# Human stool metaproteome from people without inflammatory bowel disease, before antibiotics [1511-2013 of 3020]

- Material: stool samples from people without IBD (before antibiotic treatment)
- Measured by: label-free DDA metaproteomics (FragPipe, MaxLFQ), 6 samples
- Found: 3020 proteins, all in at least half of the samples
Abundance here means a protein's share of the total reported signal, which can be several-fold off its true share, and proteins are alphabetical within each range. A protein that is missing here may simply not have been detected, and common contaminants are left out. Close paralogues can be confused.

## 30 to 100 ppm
- ATRN, Attractin
- CDHR5, Cadherin-related family member 5
- CPNE3, Copine-3
- DLD, Dihydrolipoyl dehydrogenase, mitochondrial
- ENPP3, Ectonucleotide pyrophosphatase/phosphodiesterase family member 3
- EZR, Ezrin
- FHL3, Four and a half LIM domains protein 3
- GNA11, Guanine nucleotide-binding protein subunit alpha-11
- GSR, Glutathione reductase, mitochondrial
- GUSB, Beta-glucuronidase
- HEXB, Beta-hexosaminidase subunit beta
- IGKV4-1, Immunoglobulin kappa variable 4-1
- MGYG000000050_02466, Ornithine carbamoyltransferase
- MGYG000000127_02546, 50S ribosomal protein L2
- MGYG000000212_00922, hypothetical protein
- MGYG000000359_00446, D-galactose-binding periplasmic protein
- MGYG000000711_00714, L-erythro-3,5-diaminohexanoate dehydrogenase
- MGYG000000828_00115, Pyruvate, phosphate dikinase
- MGYG000001315_02067, D-galactose-binding periplasmic protein
- MGYG000001727_01251, 4-aminobutyrate aminotransferase PuuE
- MGYG000002247_01620, D-galactose-binding periplasmic protein
- MGYG000002304_02459, Deoxyribose-phosphate aldolase
- MGYG000003809_00107, hypothetical protein
- MGYG000003921_00220, hypothetical protein
- MGYG000004039_01568, hypothetical protein
- MGYG000004325_01597, Pyruvate, phosphate dikinase
- MGYG000004340_00771, Chaperone protein DnaK
- MGYG000004555_00234, Aldehyde-alcohol dehydrogenase
- MGYG000004839_02163, hypothetical protein
- MGYG000004844_01042, Aldehyde-alcohol dehydrogenase
- MGYG000004869_02501, Cysteine desulfurase IscS
- MGYG000004990_00035, Inosine-5'-monophosphate dehydrogenase
- MGYG000005049_00493, Gluconate 5-dehydrogenase
- MGYG000005256_02151, Xylulose kinase
- MGYG000005521_00026, hypothetical protein
- MGYG000005738_01918, Phosphoribosylaminoimidazole-succinocarboxamide synthase
- MGYG000005758_01249, Triosephosphate isomerase
- MGYG000005778_01488, Phosphoglycerate kinase
- MGYG000005917_00759, Elongation factor 4
- MGYG000006735_01197, PTS system mannose-specific EIIAB component
- MGYG000007068_01620, Glycogen phosphorylase
- MGYG000007099_02466, Elongation factor G
- MGYG000007215_01789, Transketolase 2
- MGYG000007271_00483, Oligopeptide-binding protein AppA
- MGYG000007281_00893, Methionine--tRNA ligase
- MGYG000007281_00957, Aldose 1-epimerase
- MGYG000007347_00061, Acyl-CoA dehydrogenase, short-chain specific
- MGYG000007409_01268, Glycogen synthase
- MGYG000007416_00247, Shikimate dehydrogenase (NADP(+))
- MGYG000007614_01420, Branched-chain-amino-acid aminotransferase 2
- MGYG000007614_01712, hypothetical protein
- MGYG000007722_00238, N5-carboxyaminoimidazole ribonucleotide mutase
- MGYG000007831_02310, 30S ribosomal protein S1
- MGYG000007845_00820, Ribonuclease J1
- MGYG000007859_00509, hypothetical protein
- MGYG000007959_00976, Chaperone protein DnaK
- MGYG000008081_00628, 4-hydroxy-tetrahydrodipicolinate synthase
- MGYG000008145_01095, 4-O-beta-D-mannosyl-D-glucose phosphorylase
- MGYG000008161_01587, 4-hydroxy-tetrahydrodipicolinate synthase
- MGYG000008215_00314, Formate acetyltransferase
- MGYG000008495_01594, Succinyl-diaminopimelate desuccinylase
- MGYG000008675_00183, hypothetical protein
- MGYG000008708_01135, hypothetical protein
- MGYG000008846_01386, putative M18 family aminopeptidase 1
- MGYG000008848_01990, UDP-N-acetylmuramoylalanine--D-glutamate ligase
- MGYG000008876_00012, Branched-chain-amino-acid aminotransferase
- MGYG000009039_00657, Triosephosphate isomerase
- MGYG000009192_00012, Acyl-CoA dehydrogenase, short-chain specific
- MGYG000009399_00508, ABC transporter periplasmic-binding protein YtfQ
- MGYG000009567_00405, Enolase
- MGYG000009577_01623, 30S ribosomal protein S5
- MGYG000009698_01429, Acyl-CoA dehydrogenase, short-chain specific
- MGYG000009717_00124, Reverse rubrerythrin-1
- MGYG000010216_00476, L-ribulose-5-phosphate 4-epimerase UlaF
- MGYG000010275_00242, Elongation factor G
- MGYG000010303_02472, 30S ribosomal protein S9
- MGYG000010392_00163, hypothetical protein
- MGYG000010464_01281, Elongation factor G
- MGYG000010658_00188, NADP-specific glutamate dehydrogenase
- MGYG000010714_01371, Polyribonucleotide nucleotidyltransferase
- MGYG000010771_01745, putative M18 family aminopeptidase 1
- MGYG000010781_01641, 60 kDa chaperonin
- MGYG000010838_00241, L-lysine 2,3-aminomutase
- MGYG000010859_00857, hypothetical protein
- MGYG000010895_00309, Xylulose-5-phosphate/fructose-6-phosphate phosphoketolase
- MGYG000010908_01608, hypothetical protein
- MGYG000010977_01549, (R)-2-hydroxyglutaryl-CoA dehydratase, subunit beta
- MGYG000011164_00615, Acetyl-CoA acetyltransferase
- MGYG000011179_02492, Butanoate coenzyme A-transferase
- MGYG000011687_00844, TonB-dependent receptor SusC
- MGYG000011691_01211, Polyribonucleotide nucleotidyltransferase
- MGYG000011986_02616, hypothetical protein
- MGYG000012462_00594, Caffeyl-CoA reductase-Etf complex subunit CarD
- MGYG000012480_00493, Elongation factor G
- MGYG000012611_00829, Elongation factor Ts
- MGYG000012768_01668, Transketolase 2
- MGYG000012875_00018, Oligopeptide-binding protein OppA
- MGYG000013060_01502, NAD-specific glutamate dehydrogenase
- MGYG000013297_01636, Pyruvate synthase
- MGYG000014047_00608, General stress protein CTC
- MGYG000014431_01322, Uronate isomerase
- MGYG000015646_00479, 60 kDa chaperonin
- MGYG000015868_01542, hypothetical protein
- MGYG000015878_00832, Phosphoenolpyruvate carboxykinase
- MGYG000016099_00010, Beta-hexosaminidase
- MGYG000016616_00858, hypothetical protein
- MGYG000016698_04325, Outer membrane protein 40
- MGYG000017116_00832, Periplasmic oligopeptide-binding protein
- MGYG000017356_01042, Nicotinate dehydrogenase FAD-subunit
- MGYG000017387_01329, Meso-diaminopimelate D-dehydrogenase
- MGYG000017560_02341, 50S ribosomal protein L2
- MGYG000017891_01128, hypothetical protein
- MGYG000018117_01965, hypothetical protein
- MGYG000018487_02164, Thioredoxin reductase
- MGYG000019119_01910, 30S ribosomal protein S4
- MGYG000019154_00448, hypothetical protein
- MGYG000019214_00058, Trans-2-decenoyl-[acyl-carrier-protein] isomerase
- MGYG000019255_00322, Phosphoenolpyruvate carboxykinase (ATP)
- MGYG000019288_02385, Ornithine carbamoyltransferase
- MGYG000020119_01523, Glucose/galactose-binding lipoprotein
- MGYG000020139_01222, 30S ribosomal protein S5
- MGYG000020300_01348, Glucose-6-phosphate isomerase
- MGYG000020350_02018, hypothetical protein
- MGYG000020704_00624, DNA gyrase subunit A
- MGYG000022013_00662, Phosphoribosylformylglycinamidine synthase
- MGYG000023255_01216, Elongation factor Tu
- MGYG000023277_00292, Pyruvate, phosphate dikinase
- MGYG000023513_00776, Putative aminotransferase/MSMEI_6121
- MGYG000024925_02571, 50S ribosomal protein L22
- MGYG000025188_01297, hypothetical protein
- MGYG000025324_00125, 4-hydroxy-3-methylbut-2-enyl diphosphate reductase
- MGYG000025334_00467, hypothetical protein
- MGYG000025559_00894, Oligosaccharide 4-alpha-D-glucosyltransferase
- MGYG000025753_01719, NADP-specific glutamate dehydrogenase
- MGYG000025911_00154, Aspartate carbamoyltransferase
- MGYG000025936_02599, Putative xanthine dehydrogenase molybdenum-binding subunit XdhA
- MGYG000026002_02021, Glutaconyl-CoA decarboxylase subunit beta
- MGYG000026241_00821, ATP-dependent Clp protease proteolytic subunit
- MGYG000026407_01471, Fructose-bisphosphate aldolase
- MGYG000026640_01734, Enolase
- MGYG000026719_00932, Elongation factor P
- MGYG000026973_01629, Beta-1,4-mannooligosaccharide phosphorylase
- MGYG000027363_00191, Methyl-coenzyme M reductase I subunit alpha
- MGYG000027510_02240, Bifunctional purine biosynthesis protein PurH
- MGYG000028167_00729, Elongation factor Tu
- MGYG000028297_01206, 2-dehydro-3-deoxygluconokinase
- MGYG000029030_00275, Inosine-5'-monophosphate dehydrogenase
- MGYG000029150_01094, NADP-specific glutamate dehydrogenase
- MGYG000029525_00820, Pyruvate, phosphate dikinase
- MGYG000030313_00665, Inositol 2-dehydrogenase/D-chiro-inositol 3-dehydrogenase
- MGYG000031360_01871, Acyl-CoA dehydrogenase, short-chain specific
- MGYG000032157_03453, Inosine-5'-monophosphate dehydrogenase
- MGYG000032707_01243, NAD(P)-specific glutamate dehydrogenase
- MGYG000033274_01464, Acetyl-CoA acetyltransferase
- MGYG000033376_01104, Fructose-bisphosphate aldolase
- MGYG000033418_00185, hypothetical protein
- MGYG000033545_01811, Bifunctional purine biosynthesis protein PurH
- MGYG000033704_01214, Ribosome hibernation promotion factor
- MGYG000034575_01161, Elongation factor Tu
- MGYG000035010_01111, 4-hydroxy-2-oxovalerate aldolase
- MGYG000035167_00365, Methionine--tRNA ligase
- MGYG000035311_00107, Formate acetyltransferase
- MGYG000035400_01777, Butanoate coenzyme A-transferase
- MGYG000035495_00728, Glucokinase
- MGYG000035506_01144, Threonine synthase
- MGYG000035629_01163, Trifunctional nucleotide phosphoesterase protein YfkN
- MGYG000036044_00736, hypothetical protein
- MGYG000036384_00798, hypothetical protein
- MGYG000036694_01079, hypothetical protein
- MGYG000037975_01505, o-succinylbenzoate synthase
- MGYG000038671_01444, Putative thiazole biosynthetic enzyme
- MGYG000039309_01663, L-methionine gamma-lyase
- MGYG000039309_03275, Threonine--tRNA ligase
- MGYG000039371_01372, 30S ribosomal protein S1
- MGYG000039562_01713, Dihydrolipoyl dehydrogenase
- MGYG000041315_01117, ATP-dependent 6-phosphofructokinase
- MGYG000041322_01547, Elongation factor Tu
- MGYG000042289_00801, Glucose/galactose-binding lipoprotein
- MGYG000042380_00343, Maltodextrin phosphorylase
- MGYG000042742_01879, 30S ribosomal protein S19
- MGYG000042748_00775, Aspartate-semialdehyde dehydrogenase
- MGYG000042975_00439, Phosphoglycerate kinase
- MGYG000043706_00074, Ketol-acid reductoisomerase (NADP(+))
- MGYG000043756_00784, Inosine-5'-monophosphate dehydrogenase
- MGYG000045217_00445, Acetyl-CoA acetyltransferase
- MGYG000045396_01448, Galactose-1-phosphate uridylyltransferase
- MGYG000045430_01436, hypothetical protein
- MGYG000045605_00992, Chaperone protein DnaK
- MGYG000046022_00857, Chaperone protein ClpB 1
- MGYG000046186_02575, NAD-specific glutamate dehydrogenase
- MGYG000046269_01421, 30S ribosomal protein S1
- MGYG000046559_00347, Cysteine desulfurase IscS
- MGYG000046570_00180, hypothetical protein
- MGYG000047110_00819, Aspartate-semialdehyde dehydrogenase
- MGYG000047350_00503, hypothetical protein
- MGYG000048565_00559, Anaerobic nitric oxide reductase flavorubredoxin
- MGYG000049488_01114, N5-carboxyaminoimidazole ribonucleotide mutase
- MGYG000050078_01420, Phosphoenolpyruvate carboxykinase (ATP)
- MGYG000050172_00389, hypothetical protein
- MGYG000050474_01577, DNA-directed RNA polymerase subunit beta
- MGYG000051519_01413, Aspartate-semialdehyde dehydrogenase 2
- MGYG000052183_00020, hypothetical protein
- MGYG000053383_01494, Pyruvate, phosphate dikinase
- MGYG000053873_00260, Xylulose kinase
- MGYG000054436_00542, hypothetical protein
- MGYG000055414_02588, Shikimate dehydrogenase (NADP(+))
- MGYG000056142_00750, Lactate racemase
- MGYG000056190_00892, Pyruvate kinase
- MGYG000057009_01106, hypothetical protein
- MGYG000057481_02066, hypothetical protein
- MGYG000057975_02139, Dipeptide-binding protein DppE
- MGYG000058026_01615, Propanediol dehydratase medium subunit
- MGYG000058610_00582, Elongation factor Tu
- MGYG000059073_00864, Caffeyl-CoA reductase-Etf complex subunit CarE
- MGYG000059364_00642, Putative UDP-kanosamine synthase oxidoreductase subunit
- MGYG000059800_01740, Xylulose kinase
- MGYG000061310_02607, L-arabinose isomerase
- MGYG000061381_01016, Acyl-CoA dehydrogenase, short-chain specific
- MGYG000062228_02017, Phosphoserine aminotransferase
- MGYG000062288_00485, Nitric oxide reductase
- MGYG000063683_00669, hypothetical protein
- MGYG000064622_00003, 5-dehydro-2-deoxygluconokinase
- MGYG000065007_00632, D-galactose-binding periplasmic protein
- MGYG000065940_00595, Pyruvate, phosphate dikinase
- MGYG000066053_01867, hypothetical protein
- MGYG000067090_00519, DNA-directed RNA polymerase subunit beta
- MGYG000067197_00684, Imidazolonepropionase
- MGYG000067419_00672, Pyruvate synthase
- MGYG000068072_00840, hypothetical protein
- MGYG000070535_00366, Trifunctional nucleotide phosphoesterase protein YfkN
- MGYG000071875_00118, Orotidine 5'-phosphate decarboxylase
- MGYG000072497_00746, Electron transport complex subunit RsxC
- MGYG000072909_00994, Orotate phosphoribosyltransferase
- MGYG000073036_00847, hypothetical protein
- MGYG000073074_02750, HTH-type transcriptional activator RhaR
- MGYG000074154_01078, Pyruvate synthase
- MGYG000074371_01229, hypothetical protein
- MGYG000074488_00883, Enolase
- MGYG000075224_01128, Flagellin
- MGYG000075487_00414, Oligo-1,6-glucosidase
- MGYG000076377_01128, Elongation factor Ts
- MGYG000076512_01227, hypothetical protein
- MGYG000076952_02423, Methylglyoxal synthase
- MGYG000078520_00752, 10 kDa chaperonin
- MGYG000079277_02211, NADP-dependent malic enzyme
- MGYG000080346_03299, Acyl carrier protein
- MGYG000080509_01301, Fe(2+) transporter FeoB
- MGYG000081110_00924, hypothetical protein
- MGYG000081821_02140, L-arabinose isomerase
- MGYG000084137_00416, 60 kDa chaperonin
- MGYG000085662_01660, 6-phospho-beta-galactosidase
- MGYG000087231_00963, Galactokinase
- MGYG000088266_00120, Inducible ornithine decarboxylase
- MGYG000090423_00847, 30S ribosomal protein S1
- MGYG000090677_01338, NADP-specific glutamate dehydrogenase
- MGYG000090772_00927, Putative ABC transporter arginine-binding protein 2
- MGYG000090836_00801, Elongation factor Tu 2
- MGYG000091973_01429, Elongation factor G
- MGYG000093589_00632, TonB-dependent receptor SusC
- MGYG000094633_00970, Choline trimethylamine-lyase
- MGYG000095023_01207, Phosphoserine aminotransferase
- MGYG000095166_01211, hypothetical protein
- MGYG000095601_00286, hypothetical protein
- MGYG000097288_00053, Putative K(+)-stimulated pyrophosphate-energized sodium pump
- MGYG000097288_01000, Phenylalanine--tRNA ligase beta subunit
- MGYG000098822_01697, Phosphate acetyltransferase
- MGYG000098871_00009, D-galactosamine-6-phosphate deaminase AgaS
- MGYG000100013_01004, Fructose-bisphosphate aldolase
- MGYG000100235_01852, Lipoprotein LipO
- MGYG000100816_00003, CTP synthase
- MGYG000100861_02840, 5,10-methylenetetrahydrofolate reductase
- MGYG000105201_01208, Fructose-bisphosphate aldolase
- MGYG000105561_01271, hypothetical protein
- MGYG000106731_00208, Phosphoserine aminotransferase
- MGYG000107813_01339, Membrane lipoprotein TmpC
- MGYG000109034_00496, Trehalose import ATP-binding protein SugC
- MGYG000110139_02260, hypothetical protein
- MGYG000110381_01600, hypothetical protein
- MGYG000110520_01196, Glutamate-pyruvate aminotransferase AlaA
- MGYG000111859_00162, hypothetical protein
- MGYG000112493_00025, Leucine-, isoleucine-, valine-, threonine-, and alanine-binding protein
- MGYG000112810_00560, Bifunctional purine biosynthesis protein PurH
- MGYG000113768_01949, Glutamine-binding periplasmic protein
- MGYG000113993_01454, Pyruvate, phosphate dikinase
- MGYG000117002_00671, Cysteine desulfurase IscS
- MGYG000119459_01620, Aspartate-semialdehyde dehydrogenase
- MGYG000119742_00049, 5-methyltetrahydrofolate:corrinoid/iron-sulfur protein co-methyltransferase
- MGYG000120591_01134, Urease subunit beta
- MGYG000120595_01304, Elongation factor G
- MGYG000121298_02006, 2-dehydro-3-deoxygluconokinase
- MGYG000122891_00516, hypothetical protein
- MGYG000123020_01656, Phosphoglycerate kinase
- MGYG000123049_00659, hypothetical protein
- MGYG000124589_01329, Glyceraldehyde-3-phosphate dehydrogenase 1
- MGYG000124629_02167, Lactate racemase
- MGYG000125280_00106, hypothetical protein
- MGYG000131189_01218, hypothetical protein
- MGYG000132307_00378, Branched-chain-amino-acid aminotransferase
- MGYG000134924_01286, Pyrophosphate--fructose 6-phosphate 1-phosphotransferase
- MGYG000136327_00290, DNA-directed RNA polymerase subunit alpha
- MGYG000136677_00901, 4-hydroxy-3-methylbut-2-enyl diphosphate reductase
- MGYG000136933_00240, Galactose-1-phosphate uridylyltransferase
- MGYG000138684_01437, hypothetical protein
- MGYG000138684_02502, Carbon monoxide dehydrogenase/acetyl-CoA synthase subunit alpha
- MGYG000139882_00753, Inosine-5'-monophosphate dehydrogenase
- MGYG000140802_00997, hypothetical protein
- MGYG000142016_01585, Bifunctional protein FolD protein
- MGYG000142082_01167, Endo-alpha-N-acetylgalactosaminidase
- MGYG000142759_02542, Bacterial non-heme ferritin
- MGYG000143351_01269, Enolase
- MGYG000143355_00702, hypothetical protein
- MGYG000143890_00224, Enolase
- MGYG000144448_00308, Elongation factor Tu
- MGYG000145667_02006, Aldehyde-alcohol dehydrogenase
- MGYG000146556_00091, Autonomous glycyl radical cofactor
- MGYG000147247_00779, Pyruvate synthase
- MGYG000149331_02771, GMP synthase [glutamine-hydrolyzing]
- MGYG000149522_01492, hypothetical protein
- MGYG000149801_01799, Putative carbamoyltransferase YgeW
- MGYG000150239_01194, 30S ribosomal protein S9
- MGYG000151914_00455, hypothetical protein
- MGYG000153032_02768, Glycine reductase complex component B subunits alpha and beta
- MGYG000154050_01857, Pyrophosphate--fructose 6-phosphate 1-phosphotransferase
- MGYG000156148_00918, ATP-dependent 6-phosphofructokinase
- MGYG000157234_01249, Coenzyme F420 hydrogenase subunit alpha
- MGYG000157293_01555, ATP-dependent 6-phosphofructokinase
- MGYG000158555_00905, 2,3-bisphosphoglycerate-independent phosphoglycerate mutase
- MGYG000159131_01180, Pyruvate synthase
- MGYG000159613_01114, NADP-specific glutamate dehydrogenase
- MGYG000160736_00677, Enolase
- MGYG000161938_01058, Inosine-5'-monophosphate dehydrogenase
- MGYG000161938_01305, NAD(P)-specific glutamate dehydrogenase
- MGYG000162239_00190, Argininosuccinate synthase
- MGYG000162897_00540, NADP-specific glutamate dehydrogenase
- MGYG000162903_01222, NAD-specific glutamate dehydrogenase
- MGYG000164946_01435, Single-stranded DNA-binding protein
- MGYG000165168_01052, Pyrimidine-nucleoside phosphorylase
- MGYG000165613_00965, Polyribonucleotide nucleotidyltransferase
- MGYG000165757_01670, Phosphoserine aminotransferase
- MGYG000166742_00626, Putative carbamoyltransferase YgeW
- MGYG000168284_00669, hypothetical protein
- MGYG000169154_01581, 4-deoxy-L-threo-5-hexosulose-uronate ketol-isomerase
- MGYG000169383_00166, Pyrrolidone-carboxylate peptidase
- MGYG000171049_01460, L-fucose isomerase
- MGYG000172207_02042, Ornithine carbamoyltransferase
- MGYG000172893_00775, hypothetical protein
- MGYG000173821_00611, hypothetical protein
- MGYG000174687_01623, Beta-xylosidase
- MGYG000176736_01145, Meso-diaminopimelate D-dehydrogenase
- MGYG000176839_00148, Serine--tRNA ligase
- MGYG000177008_01271, O-acetylserine sulfhydrylase
- MGYG000177058_01195, Pyruvate synthase
- MGYG000177568_00061, Bifunctional alpha-galactosidase/sucrose kinase AgaSK
- MGYG000178208_00970, Ferredoxin--NADP reductase
- MGYG000178211_01059, 2,3-bisphosphoglycerate-independent phosphoglycerate mutase
- MGYG000179858_01114, Cytosol non-specific dipeptidase
- MGYG000180746_00757, Fructose-bisphosphate aldolase class 1
- MGYG000181278_01219, Phosphoribosylaminoimidazole-succinocarboxamide synthase
- MGYG000184262_00080, Beta-galactosidase
- MGYG000184943_00531, Multidrug resistance protein MdtC
- MGYG000186490_01074, Oligopeptide-binding protein AmiA
- MGYG000187772_01995, Malate dehydrogenase
- MGYG000188464_00572, Alpha-1,4-glucan:maltose-1-phosphate maltosyltransferase
- MGYG000188608_00745, Methionine--tRNA ligase
- MGYG000189427_00013, hypothetical protein
- MGYG000190314_00238, Chaperone protein HtpG
- MGYG000191062_00840, hypothetical protein
- MGYG000191681_01228, hypothetical protein
- MGYG000191769_02643, Galactose-1-phosphate uridylyltransferase
- MGYG000192841_00219, Choloylglycine hydrolase
- MGYG000192916_00188, Glucose-6-phosphate isomerase B
- MGYG000194342_01095, Leu/Ile/Val-binding protein
- MGYG000196450_02100, Putative aminotransferase/MSMEI_6121
- MGYG000197120_01854, Cyclomaltodextrinase
- MGYG000198016_02053, 60 kDa chaperonin
- MGYG000200049_01032, hypothetical protein
- MGYG000200083_02177, hypothetical protein
- MGYG000200416_01343, 5-keto-D-gluconate 5-reductase
- MGYG000200516_02981, Protein hit
- MGYG000201108_00435, Elongation factor Ts
- MGYG000201549_00249, Inosine-5'-monophosphate dehydrogenase
- MGYG000206829_00923, Enolase
- MGYG000206962_01109, Glycine dehydrogenase (decarboxylating)
- MGYG000208371_00428, hypothetical protein
- MGYG000208689_02060, Phosphoribosylaminoimidazole-succinocarboxamide synthase
- MGYG000209244_01912, Cystathionine beta-lyase PatB
- MGYG000210032_00877, hypothetical protein
- MGYG000210468_00677, DNA-directed RNA polymerase subunit beta'
- MGYG000210475_00297, Xylose isomerase
- MGYG000210627_00957, hypothetical protein
- MGYG000211072_01958, Bifunctional alpha-galactosidase/sucrose kinase AgaSK
- MGYG000211231_02822, hypothetical protein
- MGYG000211608_00003, Pyruvate, phosphate dikinase
- MGYG000211683_01669, Chaperone protein HtpG
- MGYG000214605_00463, Sucrose-6-phosphate hydrolase
- MGYG000214951_00998, Ribonuclease J1
- MGYG000215762_01088, Reverse rubrerythrin-2
- MGYG000216069_00299, Aldehyde-alcohol dehydrogenase
- MGYG000216534_01624, hypothetical protein
- MGYG000218269_00645, HPr kinase/phosphorylase
- MGYG000219778_01033, hypothetical protein
- MGYG000219831_01082, hypothetical protein
- MGYG000220120_00336, Cysteine desulfurase IscS
- MGYG000220208_01097, TonB-dependent receptor SusC
- MGYG000220211_00258, Elongation factor Ts
- MGYG000220445_00299, Phosphoenolpyruvate carboxykinase (ATP)
- MGYG000220470_01647, Crotonobetainyl-CoA dehydrogenase
- MGYG000220630_00893, Glucose-1-phosphate adenylyltransferase
- MGYG000221930_01013, Phosphoenolpyruvate carboxykinase (ATP)
- MGYG000222860_01069, hypothetical protein
- MGYG000223451_01338, hypothetical protein
- MGYG000224018_00526, Oligopeptide-binding protein SarA
- MGYG000225057_01222, Phosphoribosylformylglycinamidine synthase
- MGYG000225506_01965, Putative carbamoyltransferase YgeW
- MGYG000225569_02533, Lysine--tRNA ligase
- MGYG000226579_01371, Aspartate-semialdehyde dehydrogenase 2
- MGYG000226906_01617, Formate--tetrahydrofolate ligase
- MGYG000227832_00373, Transaldolase
- MGYG000228345_00381, hypothetical protein
- MGYG000229030_00905, Ornithine carbamoyltransferase, catabolic
- MGYG000229279_01446, 30S ribosomal protein S7
- MGYG000230021_01494, 50S ribosomal protein L22
- MGYG000230247_03127, Rubrerythrin
- MGYG000230274_00443, Inosine-5'-monophosphate dehydrogenase
- MGYG000230605_01737, hypothetical protein
- MGYG000233674_01947, hypothetical protein
- MGYG000234780_01450, Phosphoglucomutase
- MGYG000234983_01633, Uronate isomerase
- MGYG000236908_02184, HTH-type transcriptional repressor PurR
- MGYG000237185_00500, Acyl-CoA dehydrogenase, short-chain specific
- MGYG000239970_01606, Polyribonucleotide nucleotidyltransferase
- MGYG000240360_01907, Chaperone protein DnaK
- MGYG000240890_00675, hypothetical protein
- MGYG000241128_00995, Triosephosphate isomerase
- MGYG000242354_00261, Phosphoserine aminotransferase
- MGYG000245361_00410, 30S ribosomal protein S5
- MGYG000246589_00939, Polyribonucleotide nucleotidyltransferase
- MGYG000247400_00911, hypothetical protein
- MGYG000248041_01749, Acetyl-CoA acetyltransferase
- MGYG000248041_01751, 3-hydroxybutyryl-CoA dehydrogenase
- MGYG000249619_01327, Aldehyde-alcohol dehydrogenase
- MGYG000252456_01651, O-acetylserine sulfhydrylase
- MGYG000253555_01766, Polyribonucleotide nucleotidyltransferase
- MGYG000253654_01452, Pyruvate synthase
- MGYG000254200_01244, Propanediol utilization protein PduA
- MGYG000255199_00626, Arginine--tRNA ligase
- MGYG000255461_00340, 2,3-bisphosphoglycerate-independent phosphoglycerate mutase
- MGYG000256592_02087, hypothetical protein
- MGYG000257501_00918, 30S ribosomal protein S11
- MGYG000258047_00130, Tryptophanase 1
- MGYG000258141_02115, Triosephosphate isomerase
- MGYG000259304_00285, Elongation factor Ts
- MGYG000260679_01335, Oligopeptide-binding protein SarA
- MGYG000261176_00570, Branched-chain-amino-acid aminotransferase
- MGYG000261905_01653, hypothetical protein
- MGYG000263042_04192, Membrane-bound lytic murein transglycosylase F
- MGYG000263413_01186, Trehalose import ATP-binding protein SugC
- MGYG000263522_02708, 60 kDa chaperonin 5
- MGYG000263698_01792, Phosphoenolpyruvate carboxykinase (ATP)
- MGYG000265440_00582, Crotonyl-CoA hydratase
- MGYG000265802_02856, 3-isopropylmalate dehydratase large subunit
- MGYG000266554_01164, 5-dehydro-2-deoxygluconokinase
- MGYG000267169_00170, D-galactose-binding periplasmic protein
- MGYG000274213_00368, Flagellin
- MGYG000274579_00370, hypothetical protein
- MGYG000276042_01160, Gluconate 5-dehydrogenase
- MGYG000276043_00812, Phosphoglycerate kinase
- MGYG000276691_00856, Pyruvate synthase
- MGYG000277575_01327, hypothetical protein
- MGYG000278051_03217, hypothetical protein
- MGYG000279666_00451, Elongation factor Tu
- MGYG000279732_01824, Ribose import binding protein RbsB
- MGYG000281005_01590, hypothetical protein
- MGYG000281037_00094, Acryloyl-CoA reductase electron transfer subunit gamma
- MGYG000281196_01554, TonB-dependent receptor SusC
- MGYG000282534_00517, Beta-hexosaminidase
- MGYG000283537_00090, Putative aminotransferase/MSMEI_6121
- MGYG000284196_01136, Erythritol/L-threitol-binding protein
- MGYG000285010_00705, hypothetical protein
- MGYG000285624_00498, Elongation factor Ts
- MGYG000286367_01635, putative M18 family aminopeptidase 1
- MGYG000286623_00495, Glutamate formimidoyltransferase
- MGYG000286623_01345, Histidine ammonia-lyase
- MGYG000286741_00045, hypothetical protein
- MGYG000286969_02375, Glycine/sarcosine/betaine reductase complex component C subunit beta
- MGYG000287132_01419, Polyribonucleotide nucleotidyltransferase
- MGYG000288658_00955, DNA-directed RNA polymerase subunit beta'
- MGYG000288986_01572, Polyribonucleotide nucleotidyltransferase
- MGYG000289253_00305, Polyribonucleotide nucleotidyltransferase
- MYO1A, Unconventional myosin-Ia
- NAALADL1, Aminopeptidase NAALADL1
- NPM1, Nucleophosmin
- OLFM4, Olfactomedin-4
- PLSCR1, Phospholipid scramblase 1
- PRDX4, Peroxiredoxin-4
- QSOX1, Sulfhydryl oxidase 1
- RETN, Resistin
- RPS3, Small ribosomal subunit protein uS3
- SELENBP1, Methanethiol oxidase
- SI, Sucrase-isomaltase, intestinal
- SLC25A3, Solute carrier family 25 member 3
- VIL1, Villin-1
- YWHAE, 14-3-3 protein epsilon